**Felis catus Ig-like domain-containing protein (A0A337S7W6)**

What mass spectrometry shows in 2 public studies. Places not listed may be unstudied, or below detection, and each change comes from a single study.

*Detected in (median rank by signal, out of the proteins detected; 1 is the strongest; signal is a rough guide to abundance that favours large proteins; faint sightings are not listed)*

- urine; #12 of 200 (1 study)
- connective tissue; #55 of 1800 (1 study)
- adipose tissue; #91 of 350 (1 study)
- skeletal muscle; #730 of 2100 (1 study)